TG 16:0_40:10

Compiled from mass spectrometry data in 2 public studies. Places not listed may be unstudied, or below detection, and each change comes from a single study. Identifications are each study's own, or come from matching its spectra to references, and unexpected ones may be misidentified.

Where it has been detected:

- liver (Mus musculus); 1 study
- liver tumor (Mus musculus); 1 study

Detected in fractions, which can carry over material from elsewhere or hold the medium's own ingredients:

- SH-SY5Y cells, endolysosomes (Homo sapiens); 1 study

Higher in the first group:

- high fat diet vs control diet, both PBS injected, in liver of adult male C57BL/6N mice: 6-fold (n=4)